DLAT Dihydrolipoyllysine-residue acetyltransferase component of pyruvate dehydrogenase complex, mitochondrial in Homo sapiens (entries 1 to 292 of 1171)

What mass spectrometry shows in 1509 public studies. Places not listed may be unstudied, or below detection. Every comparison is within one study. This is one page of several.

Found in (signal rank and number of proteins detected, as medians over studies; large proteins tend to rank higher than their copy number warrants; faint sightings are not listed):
* intervertebral disc — rank 46 of 1400 (1 study)
* interventricular septum — rank 110 of 5400 (1 study)
* right ventricle myocardium — rank 77 of 2600 (1 study)
* left ventricle — rank 130 of 5000 (5 studies, 75 to 240)
* NCI-H660 cells — rank 210 of 9500 (1 study)
* left atrium — rank 160 of 5300 (1 study)
* myocardium — rank 120 of 2800 (1 study)
* heart left ventricle — rank 140 of 3100 (5 studies, 110 to 180)
* cultured adipocytes — rank 200 of 6000 (1 study)
* proximal tubular epithelial cells — rank 220 of 6400 (1 study)
* occipital artery — rank 180 of 4200 (1 study)
* AMO-1 cells — rank 180 of 3900 (2 studies, 77 to 290)
* brown adipocytes — rank 160 of 3100 (1 study)
* ME-1 cells — rank 240 of 5800 (1 study)
* temporal cortex — rank 220 of 4800 (2 studies, 210 to 240)
* adipocytes — rank 200 of 3700 (2 studies, 140 to 250)
* pheochromocytoma cells — rank 200 of 3600 (1 study)
* left ventricle myocardium — rank 170 of 2700 (3 studies, 49 to 220)
* sperm — rank 200 of 3300 (8 studies, middle half 160 to 250)
* soleus muscle — rank 240 of 4700 (2 studies, 160 to 320)
* iPSC-derived cardiac cells — rank 300 of 6800 (1 study)
* iPSC-derived cardioids — rank 250 of 4600 (1 study)
* prefrontal cortex — rank 270 of 5000 (2 studies, 220 to 320)
* right atrium — rank 290 of 5200 (2 studies, 140 to 430)
* kidney tubulointerstitium — rank 340 of 6800 (1 study)
* ABC-1 cells — rank 240 of 3300 (1 study)
* HMy2.C1R cells — rank 370 of 7700 (1 study)
* right atrial appendage — rank 270 of 3900 (1 study)
* bile duct — rank 290 of 4600 (1 study)
* skeletal muscle fibers — rank 200 of 2200 (7 studies, 73 to 270)
* skin tumor — rank 350 of 6500 (1 study)
* N/TERT-1 keratinocytes — rank 370 of 6900 (1 study)
* induced hepatocytes — rank 350 of 5900 (1 study)
* temporal artery — rank 300 of 4200 (1 study)
* skeletal muscle — rank 210 of 2100 (17 studies, middle half 180 to 270)
* Merkel cell carcinoma xenograft tumor (Homo sapiens with Mus musculus) — rank 480 of 11000 (1 study)
* BT12 cells — rank 220 of 2400 (1 study)
* myospheres — rank 230 of 2500 (1 study)
* cerebral cortex — rank 350 of 5500 (5 studies, 260 to 550)
* LS1034 cells — rank 430 of 7900 (1 study)
* SW1990 cells — rank 400 of 7000 (1 study)
* heart — rank 240 of 2400 (6 studies, 140 to 660)
* iPSC-derived cardiomyocytes — rank 340 of 4600 (8 studies, middle half 300 to 530)
* colon goblet cells — rank 410 of 6800 (1 study)
* kidney tubules — rank 360 of 5000 (1 study)
* bladder cancer cell lines — rank 350 of 4900 (1 study)
* cerebellum — rank 320 of 3700 (5 studies, 230 to 370)
* pancreatic cancer cells — rank 420 of 6300 (3 studies, 150 to 910)
* osteosarcoma cells — rank 440 of 7100 (1 study)
* SK-N-BE(2) cells — rank 430 of 6600 (2 studies, 390 to 460)
* NCI-H23 cells — rank 390 of 5400 (2 studies, 250 to 530)
* imBMEP-A cells — rank 320 of 3500 (1 study)
* SU.86.86 cells — rank 480 of 7900 (1 study)
* LNCaP cells — rank 380 of 5000 (8 studies, middle half 280 to 560)
* MDA-MB-231-LM2 cells — rank 400 of 5600 (1 study)
* A549-hACE2 cells — rank 450 of 6700 (1 study)
* parietal cortex — rank 330 of 3700 (1 study)
* cultured cancer cells — rank 500 of 8300 (1 study)
* left atrial appendage — rank 260 of 2200 (1 study)
* brainstem — rank 350 of 4000 (1 study)
* entorhinal cortex — rank 390 of 4800 (1 study)
* cardiac organoids — rank 420 of 5200 (2 studies, 340 to 500)
* motor cortex — rank 320 of 3000 (1 study)
* substantia nigra — rank 330 of 3200 (4 studies, 200 to 720)
* cultured breast cell line — rank 480 of 6900 (1 study)
* JeKo-1 cells — rank 430 of 5500 (1 study)
* temporal lobe — rank 360 of 3800 (1 study)
* cardiac microtissue — rank 340 of 3300 (1 study)
* A549-hACE2 cells (Homo sapiens with Severe acute respiratory syndrome coronavirus 2) — rank 490 of 6700 (1 study)
* occipital cortex — rank 370 of 3800 (1 study)
* K562 cells — rank 460 of 5900 (24 studies, middle half 390 to 590)
* PSN1 cells — rank 570 of 8900 (1 study)
* D283 Med cells — rank 590 of 9600 (1 study)
* 293T cells (Homo sapiens with Severe acute respiratory syndrome coronavirus 2) — rank 520 of 7600 (1 study)
* Caco-2 cells — rank 420 of 4900 (6 studies, 350 to 2900)
* Caco-2 cells (Homo sapiens with Severe acute respiratory syndrome coronavirus 2) — rank 430 of 5100 (4 studies, 310 to 820)
* sensorimotor cortex — rank 350 of 3200 (1 study)
* prostate cancer cells — rank 420 of 4500 (4 studies, 69 to 890)
* Huh7 cells (Homo sapiens with Severe acute respiratory syndrome coronavirus 2) — rank 480 of 5900 (2 studies, 350 to 600)
* paraganglioma — rank 370 of 3500 (1 study)
* colon organoids — rank 460 of 5400 (2 studies, 440 to 470)
* Huh7 cells (Homo sapiens with MERS coronavirus) — rank 520 of 6900 (1 study)
* RC-K8 cells — rank 560 of 7800 (1 study)
* trophectoderm-like cells — rank 590 of 8600 (1 study)
* Huh7 cells — rank 530 of 7000 (12 studies, middle half 240 to 900)
* dorsolateral prefrontal cortex — rank 340 of 2800 (1 study)
* craniopharyngioma — rank 380 of 3600 (1 study)
* dentate gyrus — rank 450 of 4900 (1 study)
* NCI-H929 cells — rank 590 of 8500 (1 study)
* hepatocyte-like cells — rank 370 of 3300 (1 study)
* hippocampus — rank 420 of 4100 (4 studies, 280 to 490)
* patient-derived tumoroids — rank 530 of 6600 (1 study)
* bone marrow plasma cells — rank 460 of 4900 (2 studies, 450 to 460)
* transplanted colon organoids — rank 450 of 4700 (1 study)
* oocytes — rank 290 of 1900 (1 study)
* GP2d cells — rank 520 of 6200 (1 study)
* UM-UC-3 cells — rank 420 of 4100 (2 studies, 420 to 430)
* T47D cells — rank 430 of 4300 (8 studies, middle half 290 to 560)
* iPSC-derived astrocytes — rank 550 of 6800 (4 studies, 280 to 1500)
* stem cell-derived cardiomyocyte aggregates — rank 420 of 4000 (1 study)
* medulla oblongata — rank 360 of 2900 (1 study)
* olfactory bulb — rank 370 of 3000 (2 studies, 340 to 390)
* liver spheroids — rank 410 of 3700 (2 studies, 280 to 540)
* A2780 cells — rank 580 of 7300 (3 studies, 300 to 660)
* colorectal cancer organoids — rank 530 of 6200 (3 studies, 350 to 1200)
* NCI-H292 cells — rank 300 of 2000 (1 study)
* CA1 region of hippocampus — rank 490 of 5300 (1 study)
* lung adenocarcinoma cells — rank 510 of 5600 (3 studies, 280 to 1000)
* SF188 cells — rank 360 of 2800 (1 study)
* adrenal gland — rank 550 of 6300 (3 studies, 470 to 860)
* valve interstitial cells — rank 600 of 7600 (1 study)
* cerebellar cortex — rank 270 of 1500 (1 study)
* chronic lymphocytic leukemia cells — rank 430 of 3800 (3 studies, 220 to 540)
* SW1463 cells — rank 640 of 8600 (1 study)
* WaGa cells (Homo sapiens with Merkel cell polyomavirus) — rank 450 of 4200 (1 study)
* SK-N-BE(2) cells (Homo sapiens with Human alphaherpesvirus 3) — rank 530 of 5600 (1 study)
* frontal cortex — rank 420 of 3500 (6 studies, 380 to 600)
* astrocytes (Homo sapiens with Human immunodeficiency virus 1 with Severe acute respiratory syndrome coronavirus 2) — rank 530 of 5600 (1 study)
* type 1 skeletal muscle fibers — rank 310 of 1900 (1 study)
* NCI-H2030 cells — rank 530 of 5600 (2 studies, 460 to 600)
* type 2 skeletal muscle fibers — rank 310 of 1900 (1 study)
* KBM-7 cells — rank 620 of 7500 (1 study)
* 2-cell embryo — rank 560 of 6100 (1 study)
* VCaP cells — rank 570 of 6300 (2 studies, 490 to 650)
* PeTa cells — rank 440 of 3700 (1 study)
* 293T cells — rank 530 of 5400 (2 studies, 500 to 560)
* medulloblastoma tumor — rank 660 of 8300 (1 study)
* brain — rank 450 of 3800 (7 studies, 52 to 660)
* UPMM2 cells — rank 400 of 3000 (1 study)
* peripheral blood AML blasts — rank 540 of 5500 (1 study)
* KM12C cells — rank 600 of 6800 (1 study)
* breast cell lines — rank 360 of 2300 (1 study)
* MKL-1 cells (Homo sapiens with Merkel cell polyomavirus) — rank 460 of 3900 (1 study)
* retina — rank 470 of 4100 (2 studies, 420 to 530)
* amygdala — rank 310 of 1700 (1 study)
* SK-BR-3 cells — rank 560 of 5600 (3 studies, 110 to 1000)
* KG-1a cells — rank 580 of 6000 (1 study)
* gastric cancer cell lines — rank 650 of 7500 (1 study)
* medulloblastoma — rank 670 of 7700 (2 studies, 640 to 690)
* PC-3 cells — rank 580 of 5800 (10 studies, middle half 540 to 630)
* BE(2)-C cells — rank 570 of 5400 (2 studies, 470 to 660)
* middle temporal gyrus — rank 440 of 3200 (1 study)
* LM3 cells — rank 560 of 5300 (1 study)
* induced neurons — rank 590 of 5900 (5 studies, 360 to 640)
* gastric tumor tissue immune cells — rank 310 of 1600 (1 study)
* KM12SM cells — rank 640 of 6700 (1 study)
* peripheral blood leukemia cells — rank 590 of 5600 (3 studies, 420 to 640)
* TT cells — rank 700 of 8100 (1 study)
* neural stem cells — rank 720 of 8400 (2 studies, 650 to 790)
* OCI-Ly1 cells — rank 700 of 7900 (1 study)
* UPMM3 cells — rank 450 of 3200 (1 study)
* pericytes — rank 640 of 6500 (1 study)
* thyroid gland — rank 500 of 4000 (3 studies, 460 to 640)
* 22Rv1 cells — rank 570 of 5100 (9 studies, middle half 500 to 830)
* acute myeloid leukemia cells — rank 520 of 4300 (1 study)
* astrocytes (Homo sapiens with Severe acute respiratory syndrome coronavirus 2) — rank 600 of 5600 (1 study)
* germinal vesicle oocytes — rank 620 of 6000 (1 study)
* kidney cortex — rank 550 of 4600 (2 studies, 390 to 710)
* prostate tumor orthograft (Homo sapiens with Mus musculus) — rank 440 of 3000 (1 study)
* blastocyst — rank 610 of 5800 (1 study)
* Purkinje cells — rank 470 of 3400 (1 study)
* colorectal adenoma — rank 580 of 5200 (2 studies, 500 to 670)
* iPSC-derived endothelial cells — rank 670 of 6700 (1 study)
* H441 cells — rank 720 of 7600 (3 studies, 330 to 750)
* LP-1 cells — rank 740 of 8100 (1 study)
* MEG-01 cells — rank 710 of 7300 (2 studies, 660 to 750)
* PLB-985 cells — rank 640 of 5900 (1 study)
* PEO1 cells — rank 660 of 6300 (1 study)
* VL-17A cells — rank 650 of 6100 (1 study)
* NALM-6 cells — rank 750 of 8100 (1 study)
* prostate cancer organoids — rank 700 of 7100 (1 study)
* BLM cells — rank 740 of 7700 (1 study)
* AML blasts — rank 640 of 5800 (2 studies, 460 to 820)
* gastric tumor tissue — rank 320 of 1500 (1 study)
* HEL cells — rank 620 of 5500 (1 study)
* DKFZ-BT66 cells — rank 640 of 5700 (1 study)
* U2OS cells — rank 590 of 4800 (20 studies, middle half 470 to 840)
* HAP1 cells — rank 710 of 7000 (12 studies, middle half 650 to 1000)
* MDA-MB-468 cells — rank 640 of 5600 (5 studies, 180 to 760)
* RH36 cells — rank 560 of 4300 (1 study)
* DU145 cells — rank 670 of 6200 (2 studies, 320 to 1000)
* HBLAK cells — rank 420 of 2400 (1 study)
* iPSC-derived neuronal cells — rank 760 of 7600 (1 study)
* HMC3 cells — rank 780 of 8100 (2 studies, 700 to 860)
* differentiated neural progenitor cells — rank 680 of 5900 (1 study)
* Ishikawa cells — rank 640 of 5400 (2 studies, 530 to 760)
* RT-112 cells — rank 450 of 2600 (1 study)
* perirhinal cortex — rank 620 of 4900 (1 study)
* OCI-AML2 cells — rank 640 of 5200 (2 studies, 470 to 820)
* IGROV1 cells — rank 640 of 5200 (1 study)
* pancreatic stellate cells — rank 580 of 4200 (1 study)
* pericytes (Homo sapiens with Severe acute respiratory syndrome coronavirus 2) — rank 720 of 6500 (1 study)
* OV231 cells — rank 760 of 7200 (1 study)
* LS180 cells — rank 940 of 11000 (1 study)
* stem cell-derived cerebral organoids — rank 680 of 5600 (1 study)
* organotypic epidermis — rank 750 of 6700 (1 study)
* HepG2 cells — rank 700 of 5800 (21 studies, middle half 570 to 910)
* LGG275 astrocytoma cells — rank 670 of 5300 (1 study)
* tumor pericytes — rank 690 of 5600 (1 study)
* Huh-7 Lunet cells — rank 480 of 2700 (1 study)
* pluripotent stem cells — rank 690 of 5600 (1 study)
* ReN-derived astrocytes — rank 440 of 2300 (1 study)
* intervertebral disc (Homo sapiens with Mycobacterium tuberculosis) — rank 340 of 1400 (1 study)
* enteroids — rank 740 of 6300 (1 study)
* granulosa cells — rank 580 of 4000 (4 studies, 380 to 1400)
* EA.hy926 cells — rank 820 of 7900 (2 studies, 750 to 890)
* pericytes (Homo sapiens with Human immunodeficiency virus 1 with Severe acute respiratory syndrome coronavirus 2) — rank 750 of 6500 (1 study)
* KYSE-270 cells — rank 850 of 8300 (1 study)
* HepAD38 cells — rank 620 of 4400 (1 study)
* pelvis bone marrow — rank 690 of 5500 (1 study)
* colon cancer cells — rank 730 of 6100 (1 study)
* iPSC-derived dopaminergic neurons — rank 880 of 8800 (1 study)
* HEK293 Flp-In cells — rank 860 of 8400 (1 study)
* kidney — rank 490 of 2700 (10 studies, middle half 340 to 790)
* HL-60 cells — rank 640 of 4600 (6 studies, 410 to 830)
* glomeruli — rank 600 of 4000 (2 studies, 580 to 610)
* iPSC-derived retinal pigment epithelium — rank 820 of 7600 (1 study)
* hepatic progenitor cells — rank 550 of 3400 (1 study)
* Huh7 cells (Homo sapiens with SARS coronavirus) — rank 760 of 6500 (1 study)
* MM6 cells — rank 730 of 5900 (1 study)
* OVCAR-8 cells — rank 740 of 6000 (3 studies, 250 to 920)
* LUHMES cells — rank 660 of 4700 (2 studies, 590 to 720)
* adrenal medulla — rank 470 of 2400 (1 study)
* thoracic aorta — rank 790 of 6800 (1 study)
* iris — rank 500 of 2800 (1 study)
* naive pluripotent stem cells — rank 630 of 4300 (1 study)
* Panc 10.05 cells — rank 710 of 5500 (1 study)
* giant cell tumor of bone cells — rank 810 of 7000 (1 study)
* breast — rank 490 of 2600 (5 studies, 480 to 940)
* A673 cells — rank 740 of 5900 (2 studies, 640 to 840)
* OE19 cells — rank 550 of 3200 (1 study)
* PC-3 and PC-3M cells — rank 500 of 2600 (1 study)
* T24 cells — rank 740 of 5700 (3 studies, 490 to 1000)
* RPMI-8226 cells — rank 680 of 4900 (3 studies, 260 to 940)
* SNU-C5 cells (Homo sapiens with Escherichia coli) — rank 940 of 9100 (1 study)
* placental villi (Homo sapiens with Zika virus) — rank 560 of 3200 (1 study)
* tumor — rank 780 of 6200 (1 study)
* A1847 cells — rank 660 of 4400 (1 study)
* NB4 cells — rank 700 of 4900 (2 studies, 640 to 750)
* pancreatic duct-like organoids — rank 720 of 5200 (2 studies, 600 to 830)
* RS4;11 cells — rank 760 of 5800 (1 study)
* liver metastasis — rank 840 of 7000 (1 study)
* muscle-tendon tissue — rank 550 of 3000 (1 study)
* pancreatic neuroendocrine neoplasm — rank 840 of 7000 (1 study)
* intestinal epithelial cell monolayers — rank 750 of 5500 (1 study)
* HepaRG cells — rank 480 of 2200 (3 studies, 390 to 610)
* peripheral blood mononuclear cells — rank 780 of 5900 (5 studies, 64 to 1500)
* cortical organoids — rank 710 of 4900 (4 studies, 510 to 1100)
* COR-L24 cells — rank 940 of 8500 (1 study)
* CD4+CCR6+ T cells — rank 720 of 5000 (1 study)
* SUIT-2.028 cells — rank 430 of 1700 (1 study)
* cancer cell lines — rank 850 of 6900 (2 studies, 550 to 1100)
* placental villi — rank 580 of 3200 (1 study)
* dermal microvascular endothelial cells — rank 840 of 6700 (2 studies, 820 to 860)
* SNU-C5 cells — rank 920 of 8000 (1 study)
* A431 cells — rank 920 of 7900 (3 studies, 910 to 1600)
* epidermal keratinocytes — rank 600 of 3400 (2 studies, 560 to 640)
* THP-1 macrophages (Homo sapiens with Vaccinia virus) — rank 880 of 7200 (1 study)
* HEK293 cells — rank 770 of 5500 (49 studies, middle half 620 to 970)
* HEL92.1.7 cells — rank 790 of 5800 (1 study)
* SaOS-2 cells — rank 870 of 7000 (1 study)
* colon mucosa — rank 640 of 3700 (4 studies, 560 to 800)
* NB1 cells — rank 960 of 8300 (2 studies, 900 to 1000)
* pancreatic cancer cell lines — rank 620 of 3500 (1 study)
* osteoblasts — rank 880 of 7100 (1 study)
* Panc-1 cells — rank 770 of 5300 (9 studies, middle half 500 to 870)
* cholangiocytes — rank 910 of 7500 (1 study)
* BT-20 cells — rank 820 of 6000 (2 studies, 760 to 880)
* ovarian carcinoma — rank 700 of 4400 (1 study)
* MCF10A cells — rank 620 of 3400 (11 studies, middle half 390 to 790)
* HFFF-TERT fibroblasts (Homo sapiens with Human betaherpesvirus 5) — rank 890 of 7000 (2 studies, 770 to 1000)
* subcutaneous adipose tissue — rank 590 of 3100 (4 studies, 480 to 930)
* WM239A cells — rank 900 of 7200 (1 study)
* OKF6/TERT1 cells — rank 690 of 4100 (1 study)
* iPSC-derived neurons — rank 880 of 6800 (6 studies, 370 to 1900)
* embryonic stem cells — rank 900 of 7100 (6 studies, 540 to 2100)
* KURAMOCHI cells — rank 760 of 5100 (1 study)
* iPSC-derived neural cells — rank 970 of 8300 (1 study)
* KG-1 cells — rank 830 of 6000 (1 study)
* hippocampal graft (Homo sapiens with Mus musculus) — rank 940 of 7600 (1 study)
* DAOY cells — rank 830 of 5900 (2 studies, 360 to 1300)
* RD cells — rank 950 of 7700 (2 studies, 600 to 1300)
* Calu-3 cells — rank 930 of 7400 (2 studies, 700 to 1200)
* Hep3B2.1-7 cells — rank 880 of 6600 (1 study)
* QH cells — rank 640 of 3500 (1 study)
* exocrine pancreas parenchyma — rank 830 of 5900 (1 study)
* JJN-3 cells — rank 1000 of 8400 (1 study)
* colon — rank 710 of 4300 (9 studies, middle half 610 to 810)
* induced pluripotent stem cells — rank 910 of 7000 (20 studies, middle half 740 to 1100)
* EOL-1 cells — rank 830 of 5900 (1 study)
* gastric tumor stroma — rank 430 of 1500 (1 study)
* VM-Cub-1 cells — rank 530 of 2400 (1 study)